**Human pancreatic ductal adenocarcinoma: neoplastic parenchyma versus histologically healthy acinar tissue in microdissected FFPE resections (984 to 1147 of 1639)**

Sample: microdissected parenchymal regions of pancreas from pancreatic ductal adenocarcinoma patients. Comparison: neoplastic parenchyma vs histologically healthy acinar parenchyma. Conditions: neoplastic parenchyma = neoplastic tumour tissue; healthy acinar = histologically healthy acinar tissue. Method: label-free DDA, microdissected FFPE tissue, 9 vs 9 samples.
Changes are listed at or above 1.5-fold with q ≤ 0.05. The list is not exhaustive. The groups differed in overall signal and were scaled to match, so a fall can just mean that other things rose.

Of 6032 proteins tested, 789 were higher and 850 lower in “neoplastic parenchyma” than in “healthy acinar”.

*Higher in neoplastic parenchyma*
- Smoothelin (SMTN) — 2.2×, 8/9 agree, q=0.007
- Caspase recruitment domain-containing protein 19 (CARD19) — 2.2×, 8/9 agree, q=0.03
- Steryl-sulfatase (STS) — 2.2×, 8/9 agree, q=0.008
- Dehydrogenase/reductase SDR family member 9 (DHRS9) — 2.2×, 9/9 agree, q=0.02
- Thioredoxin reductase 1, cytoplasmic (TXNRD1) — 2.2×, 9/9 agree, q=0.003
- Protein-arginine deiminase type-4 (PADI4) — 2.2×, 8/9 agree, q=0.02
- Acetyl-coenzyme A synthetase, cytoplasmic (ACSS2) — 2.2×, 9/9 agree, q=0.006
- Conserved oligomeric Golgi complex subunit 4 (COG4) — 2.2×, 9/9 agree, q=0.02
- PHD finger protein 14 (PHF14) — 2.2×, 9/9 agree, q=0.01
- Golgi phosphoprotein 3-like (GOLPH3L) — 2.2×, 8/9 agree, q=0.02
- Cytosolic 5'-nucleotidase 3A (NT5C3A) — 2.2×, 9/9 agree, q=0.009
- Sulfide:quinone oxidoreductase, mitochondrial (SQOR) — 2.2×, 9/9 agree, q=0.0004
- Rab GTPase-activating protein 1 (RABGAP1) — 2.2×, 9/9 agree, q=0.01
- Ras-related protein Rab-38 (RAB38) — 2.2×, 7/7 agree, q=0.04
- CTP synthase 1 (CTPS1) — 2.2×, 9/9 agree, q=0.006
- Ras-related protein Rab-10 (RAB10) — 2.1×, 9/9 agree, q=0.002
- Endoplasmic reticulum-Golgi intermediate compartment protein 3 (ERGIC3) — 2.1×, 8/9 agree, q=0.05
- Cullin-4A (CUL4A) — 2.1×, 9/9 agree, q=0.0006
- NADH-cytochrome b5 reductase 2 (CYB5R2) — 2.1×, 8/9 agree, q=0.02
- Kelch-like ECH-associated protein 1 (KEAP1) — 2.1×, 9/9 agree, q=0.03
- 7-dehydrocholesterol reductase (DHCR7) — 2.1×, 9/9 agree, q=0.0006
- WW domain-binding protein 11 (WBP11) — 2.1×, 8/9 agree, q=0.02
- Peptidyl-prolyl cis-trans isomerase G (PPIG) — 2.1×, 8/9 agree, q=0.05
- Sulfotransferase 2B1 (SULT2B1) — 2.1×, 8/9 agree, q=0.01
- Hexokinase-2 (HK2) — 2.1×, 9/9 agree, q=0.001
- CD151 antigen (CD151) — 2.1×, 9/9 agree, q=0.001
- Complement component C8 beta chain (C8B) — 2.1×, 8/9 agree, q=0.01
- Plectin (PLEC) — 2.1×, 9/9 agree, q=2e-05
- Renin receptor (ATP6AP2) — 2.1×, 8/9 agree, q=0.02
- Scavenger receptor cysteine-rich domain-containing protein DMBT1 (DMBT1) — 2.1×, 8/9 agree, q=0.04
- Aldehyde dehydrogenase, mitochondrial (ALDH2) — 2.1×, 9/9 agree, q=0.0002
- Ezrin (EZR) — 2.1×, 8/9 agree, q=0.006
- Spermine synthase (SMS) — 2.1×, 9/9 agree, q=0.006
- Tight junction protein ZO-3 (TJP3) — 2.1×, 9/9 agree, q=0.0002
- Charged multivesicular body protein 2b (CHMP2B) — 2.1×, 8/9 agree, q=0.004
- BICD family-like cargo adapter 2 (BICDL2) — 2.1×, 8/9 agree, q=0.04
- Ribonucleoprotein PTB-binding 1 (RAVER1) — 2.1×, 9/9 agree, q=0.004
- Annexin A1 (ANXA1) — 2.1×, 8/9 agree, q=0.04
- Major facilitator superfamily domain-containing protein 10 (MFSD10) — 2.1×, 8/9 agree, q=0.003
- Serine/threonine-protein kinase 10 (STK10) — 2.1×, 9/9 agree, q=0.01
- Thiol S-methyltransferase TMT1B (TMT1B) — 2.1×, 8/9 agree, q=0.02
- BRI3-binding protein (BRI3BP) — 2.1×, 8/9 agree, q=0.02
- Calcineurin B homologous protein 1 (CHP1) — 2.1×, 8/9 agree, q=0.01
- Argininosuccinate lyase (ASL) — 2.1×, 9/9 agree, q=3e-07
- Mitogen-activated protein kinase kinase kinase 3 (MAP3K3) — 2.1×, 9/9 agree, q=0.004
- 3'(2'),5'-bisphosphate nucleotidase 1 (BPNT1) — 2.1×, 9/9 agree, q=0.0006
- Vesicle-associated membrane protein 8 (VAMP8) — 2.1×, 9/9 agree, q=0.002
- Chromodomain-helicase-DNA-binding protein 1-like (CHD1L) — 2.1×, 7/9 agree, q=0.04
- Transcription elongation factor SPT5 (SUPT5H) — 2.1×, 9/9 agree, q=0.001
- Suppressor of tumorigenicity 14 protein (ST14) — 2.1×, 8/9 agree, q=0.02
- Cartilage intermediate layer protein 2 (CILP2) — 2.1×, 9/9 agree, q=0.0003
- Neurobeachin-like protein 2 (NBEAL2) — 2.1×, 9/9 agree, q=0.0007
- Single-stranded DNA-binding protein, mitochondrial (SSBP1) — 2.1×, 8/9 agree, q=0.005
- Short-chain dehydrogenase/reductase 3 (DHRS3) — 2×, 8/9 agree, q=0.01
- ER lumen protein-retaining receptor 2 (KDELR2) — 2×, 9/9 agree, q=0.02
- Coiled-coil domain-containing protein 12 (CCDC12) — 2×, 9/9 agree, q=0.008
- DnaJ homolog subfamily B member 2 (DNAJB2) — 2×, 7/9 agree, q=0.02
- All-trans-retinol 13,14-reductase (RETSAT) — 2×, 8/9 agree, q=0.01
- Exocyst complex component 1 (EXOC1) — 2×, 9/9 agree, q=0.003
- Charged multivesicular body protein 4b (CHMP4B) — 2×, 9/9 agree, q=0.001
- Isocitrate dehydrogenase [NADP] cytoplasmic (IDH1) — 2×, 9/9 agree, q=5e-05
- Serine/threonine-protein phosphatase 4 regulatory subunit 3A (PPP4R3A) — 2×, 9/9 agree, q=0.05
- Alkyldihydroxyacetonephosphate synthase, peroxisomal (AGPS) — 2×, 8/9 agree, q=0.003
- HLA class I histocompatibility antigen, B alpha chain (HLA-B) — 2×, 8/9 agree, q=0.02
- Single Ig IL-1-related receptor (SIGIRR) — 2×, 9/9 agree, q=0.02
- Polyphosphoinositide phosphatase (FIG4) — 2×, 6/6 agree, q=0.03
- Charged multivesicular body protein 4a (CHMP4A) — 2×, 8/9 agree, q=0.04
- Adenosine 3'-phospho 5'-phosphosulfate transporter 1 (SLC35B2) — 2×, 9/9 agree, q=0.008
- Lysophospholipid acyltransferase LPCAT4 (LPCAT4) — 2×, 9/9 agree, q=0.002
- Diphosphoinositol polyphosphate phosphohydrolase 2 (NUDT4) — 2×, 9/9 agree, q=0.01
- Pleckstrin homology-like domain family B member 2 (PHLDB2) — 2×, 9/9 agree, q=0.02
- Enhancer of rudimentary homolog (ERH) — 2×, 9/9 agree, q=0.002
- Tubulin--tyrosine ligase-like protein 12 (TTLL12) — 2×, 7/9 agree, q=0.02
- Optic atrophy 3 protein (OPA3) — 2×, 9/9 agree, q=0.004
- Probable glutathione peroxidase 8 (GPX8) — 2×, 7/9 agree, q=0.03
- Lysophosphatidylcholine acyltransferase 2 (LPCAT2) — 2×, 9/9 agree, q=0.002
- Leucine-rich repeat and calponin homology domain-containing protein 4 (LRCH4) — 2×, 8/9 agree, q=0.03
- Ubiquitin-conjugating enzyme E2 D1 (UBE2D1) — 2×, 9/9 agree, q=0.009
- Mechanosensitive cation channel TMEM63A (TMEM63A) — 2×, 9/9 agree, q=0.005
- Growth factor receptor-bound protein 7 (GRB7) — 2×, 8/9 agree, q=0.04
- Fatty acid CoA ligase Acsl3 (ACSL3) — 2×, 8/9 agree, q=0.002
- Periplakin (PPL) — 2×, 9/9 agree, q=0.0007

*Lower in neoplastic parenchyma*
- Cytoglobin (CYGB) — 2.3×, 7/9 agree, q=0.04
- Small ribosomal subunit protein eS6 (RPS6) — 2.3×, 9/9 agree, q=8e-05
- Dihydropteridine reductase (QDPR) — 2.3×, 8/9 agree, q=0.001
- Signal peptidase complex subunit 2 (SPCS2) — 2.3×, 8/9 agree, q=0.01
- Membrane-associated progesterone receptor component 2 (PGRMC2) — 2.3×, 9/9 agree, q=4e-05
- Syntaxin-binding protein 6 (STXBP6) — 2.3×, 8/9 agree, q=0.01
- CD9 antigen (CD9) — 2.3×, 7/9 agree, q=0.04
- Large ribosomal subunit protein eL33 (RPL35A) — 2.3×, 9/9 agree, q=0.002
- Phosphoglucomutase-like protein 5 (PGM5) — 2.2×, 9/9 agree, q=0.0007
- Tryptase alpha/beta-1 (TPSAB1) — 2.2×, 8/9 agree, q=0.01
- Valine--tRNA ligase (VARS1) — 2.2×, 9/9 agree, q=7e-06
- Small ribosomal subunit protein eS19 (RPS19) — 2.2×, 9/9 agree, q=8e-05
- CDK5 regulatory subunit-associated protein 3 (CDK5RAP3) — 2.2×, 9/9 agree, q=0.0004
- Alpha-2-antiplasmin (SERPINF2) — 2.2×, 7/9 agree, q=0.03
- Glutathione S-transferase Mu 3 (GSTM3) — 2.2×, 8/9 agree, q=0.002
- Ubiquitin carboxyl-terminal hydrolase 10 (USP10) — 2.2×, 8/9 agree, q=0.008
- Selenoprotein M (SELENOM) — 2.2×, 7/9 agree, q=0.05
- Protein odr-4 homolog (ODR4) — 2.2×, 9/9 agree, q=0.0006
- Acetyl-coenzyme A transporter 1 (SLC33A1) — 2.2×, 9/9 agree, q=0.003
- Small ribosomal subunit protein uS9 (RPS16) — 2.2×, 9/9 agree, q=6e-07
- Small ribosomal subunit protein uS19 (RPS15) — 2.2×, 9/9 agree, q=0.0002
- Interleukin-1 receptor-associated kinase 4 (IRAK4) — 2.2×, 9/9 agree, q=0.02
- Dolichyl-diphosphooligosaccharide--protein glycosyltransferase 48 kDa subunit (DDOST) — 2.2×, 9/9 agree, q=0.0001
- Equilibrative nucleoside transporter 1 (SLC29A1) — 2.2×, 8/8 agree, q=0.03
- D-beta-hydroxybutyrate dehydrogenase, mitochondrial (BDH1) — 2.2×, 9/9 agree, q=0.0001
- Myeloid-derived growth factor (MYDGF) — 2.2×, 8/9 agree, q=0.007
- Dephospho-CoA kinase domain-containing protein (DCAKD) — 2.2×, 9/9 agree, q=0.007
- Small ribosomal subunit protein eS1 (RPS3A) — 2.2×, 9/9 agree, q=2e-05
- Laminin subunit alpha-5 (LAMA5) — 2.2×, 9/9 agree, q=0.006
- S-adenosylmethionine synthase isoform type-2 (MAT2A) — 2.2×, 9/9 agree, q=1e-05
- Acetyl-coenzyme A synthetase 2-like, mitochondrial (ACSS1) — 2.2×, 9/9 agree, q=0.001
- Prostaglandin F2 receptor negative regulator (PTGFRN) — 2.2×, 8/9 agree, q=0.0009
- Serine/threonine-protein kinase B-raf (BRAF) — 2.2×, 7/7 agree, q=0.005
- Metalloproteinase inhibitor 1 (TIMP1) — 2.2×, 9/9 agree, q=0.0006
- Large ribosomal subunit protein eL31 (RPL31) — 2.2×, 9/9 agree, q=0.0002
- Lysine--tRNA ligase (KARS1) — 2.2×, 9/9 agree, q=2e-05
- Protein disulfide-isomerase A6 (PDIA6) — 2.2×, 9/9 agree, q=2e-05
- Small ribosomal subunit protein eS8 (RPS8) — 2.2×, 9/9 agree, q=3e-05
- ATP-binding cassette sub-family E member 1 (ABCE1) — 2.2×, 9/9 agree, q=9e-05
- Ribonuclease H2 subunit A (RNASEH2A) — 2.2×, 7/8 agree, q=0.05
- Myotubularin-related protein 12 (MTMR12) — 2.2×, 6/8 agree, q=0.04
- Sushi domain-containing protein 2 (SUSD2) — 2.2×, 8/9 agree, q=0.02
- Dehydrogenase/reductase SDR family member 4 (DHRS4) — 2.2×, 9/9 agree, q=0.003
- Transmembrane protein 119 (TMEM119) — 2.2×, 8/9 agree, q=0.03
- Aldehyde dehydrogenase X, mitochondrial (ALDH1B1) — 2.2×, 8/9 agree, q=0.004
- P2X purinoceptor 4 (P2RX4) — 2.2×, 9/9 agree, q=0.007
- COP9 signalosome complex subunit 7a (COPS7A) — 2.2×, 9/9 agree, q=0.007
- Phosphoglucomutase-1 (PGM1) — 2.2×, 9/9 agree, q=2e-05
- Deoxynucleoside triphosphate triphosphohydrolase SAMHD1 (SAMHD1) — 2.1×, 8/9 agree, q=0.002
- Electrogenic sodium bicarbonate cotransporter 1 (SLC4A4) — 2.1×, 9/9 agree, q=0.0004
- Phosphatidylinositol-3,5-bisphosphate 3-phosphatase MTMR14 (MTMR14) — 2.1×, 8/9 agree, q=0.03
- Elongation factor 1-gamma (EEF1G) — 2.1×, 9/9 agree, q=1e-05
- BTB/POZ domain-containing protein KCTD12 (KCTD12) — 2.1×, 9/9 agree, q=0.01
- NBAS subunit of NRZ tethering complex (NBAS) — 2.1×, 9/9 agree, q=0.0008
- Dolichyl-diphosphooligosaccharide--protein glycosyltransferase subunit 1 (RPN1) — 2.1×, 9/9 agree, q=2e-05
- Nucleolar protein 58 (NOP58) — 2.1×, 9/9 agree, q=0.002
- [Pyruvate dehydrogenase (acetyl-transferring)] kinase isozyme 2, mitochondrial (PDK2) — 2.1×, 9/9 agree, q=0.01
- E3 ubiquitin-protein ligase HECTD1 (HECTD1) — 2.1×, 9/9 agree, q=0.009
- Large ribosomal subunit protein bL27m (MRPL27) — 2.1×, 6/6 agree, q=0.004
- Small ribosomal subunit protein uS7 (RPS5) — 2.1×, 9/9 agree, q=0.0003
- (3R)-3-hydroxyacyl-CoA dehydrogenase (HSD17B8) — 2.1×, 8/9 agree, q=0.009
- Kinesin heavy chain isoform 5C (KIF5C) — 2.1×, 7/7 agree, q=0.004
- E3 UFM1-protein ligase 1 (UFL1) — 2.1×, 9/9 agree, q=0.0001
- Tyrosine--tRNA ligase, cytoplasmic (YARS1) — 2.1×, 9/9 agree, q=2e-05
- Ferrochelatase, mitochondrial (FECH) — 2.1×, 9/9 agree, q=0.002
- N-acetylmuramoyl-L-alanine amidase (PGLYRP2) — 2.1×, 9/9 agree, q=0.003
- Utrophin (UTRN) — 2.1×, 9/9 agree, q=0.0007
- Kynurenine--oxoglutarate transaminase 3 (KYAT3) — 2.1×, 9/9 agree, q=0.001
- NAD-dependent protein deacetylase sirtuin-3, mitochondrial (SIRT3) — 2.1×, 7/7 agree, q=0.04
- Large ribosomal subunit protein P2 (RPLP2) — 2.1×, 9/9 agree, q=8e-05
- Plasma membrane calcium-transporting ATPase 1 (ATP2B1) — 2.1×, 8/9 agree, q=0.003
- Protein O-glucosyltransferase 1 (POGLUT1) — 2.1×, 8/9 agree, q=0.03
- Eukaryotic translation initiation factor 2D (EIF2D) — 2.1×, 8/9 agree, q=0.01
- Fermitin family homolog 2 (FERMT2) — 2.1×, 9/9 agree, q=0.005
- Lysosomal acid phosphatase (ACP2) — 2.1×, 8/9 agree, q=0.003
- Small ribosomal subunit protein uS5 (RPS2) — 2.1×, 9/9 agree, q=1e-05
- Solute carrier family 66 member 3 (SLC66A3) — 2.1×, 9/9 agree, q=0.006
- Anoctamin-6 (ANO6) — 2.1×, 9/9 agree, q=0.008
- Stomatin (STOM) — 2.1×, 7/9 agree, q=0.02
- Man(5)GlcNAc(2)-PP-dolichol translocation protein RFT1 (RFT1) — 2.1×, 9/9 agree, q=0.006
- Small ribosomal subunit protein eS17 (RPS17) — 2.1×, 9/9 agree, q=7e-06
- Very long-chain specific acyl-CoA dehydrogenase, mitochondrial (ACADVL) — 2.1×, 7/9 agree, q=0.003